Selenoo (Selenoprotein O) in Rattus norvegicus

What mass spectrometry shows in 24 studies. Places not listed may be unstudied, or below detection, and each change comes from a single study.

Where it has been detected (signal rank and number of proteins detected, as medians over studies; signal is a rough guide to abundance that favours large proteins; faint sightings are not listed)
submandibular gland	no. 1500 of 4700 (1 study)
urine	no. 1100 of 1900 (1 study)
kidney	no. 2200 of 6500 (2 studies)
kidney tubules	no. 2200 of 5900 (1 study)
INS-1E cells	no. 3400 of 10000 (1 study)
PC12 cells	no. 2200 of 3900 (1 study)
liver	no. 2200 of 3500 (3 studies, 480 to 2200)
glomerulus	no. 3100 of 6200 (1 study)
prostate	no. 2500 of 3900 (1 study)
heart	no. 2700 of 4400 (4 studies, 1300 to 3400)
hippocampus	no. 3700 of 7300 (2 studies, 3600 to 3700)
neurointermediate lobe of pituitary	no. 4000 of 7400 (2 studies, 3800 to 4100)
spinal cord	no. 3800 of 6700 (2 studies, 3500 to 4200)
NR8383 cells	no. 4000 of 6000 (1 study)
frontal cortex	no. 4300 of 6700 (1 study)
bone marrow mesenchymal stromal cells	no. 4700 of 7300 (1 study)
heart primordium	no. 5000 of 7200 (1 study)

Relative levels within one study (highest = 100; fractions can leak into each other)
kidney 100, skeletal muscle 51, lung 29, testis 28
fractions of INS-1E cells: cytoplasm 100, whole 78, membranes 41, nucleus 18

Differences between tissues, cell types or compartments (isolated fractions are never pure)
membrane fraction vs total lysate, in Rattus norvegicus INS-1E cells: 2.1-fold lower (n=3)
nucleus vs total lysate, in Rattus norvegicus INS-1E cells: 4.5-fold lower (n=3)
tubules vs glomeruli, after ex vivo perifusion, in Rattus norvegicus: 2.2-fold higher (n=3)
lung vs kidney, in Rattus norvegicus: 3.7-fold lower (n=4)
leg muscle vs kidney, in Rattus norvegicus: 1.8-fold lower (n=4)
testis vs kidney, in Rattus norvegicus: 3.4-fold lower (n=4)